Title: I79_017193 – Propionyl-CoA carboxylase beta chain, mitochondrial in Cricetulus griseus

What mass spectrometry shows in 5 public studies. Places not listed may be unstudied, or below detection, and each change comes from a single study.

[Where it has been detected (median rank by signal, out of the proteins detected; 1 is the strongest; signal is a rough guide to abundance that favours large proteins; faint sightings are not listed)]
CHO-K1GS cells: no. 590 of 4700 (1 study)
CHO-K1 cells: no. 1100 of 4400 (3 studies, 890 to 2600)
CHO cells: no. 810 of 1200 (1 study)

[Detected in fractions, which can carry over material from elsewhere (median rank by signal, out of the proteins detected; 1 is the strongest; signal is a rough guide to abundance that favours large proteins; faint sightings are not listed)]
CHO cells, subcellular fractions pooled: no. 1200 of 4600 (1 study)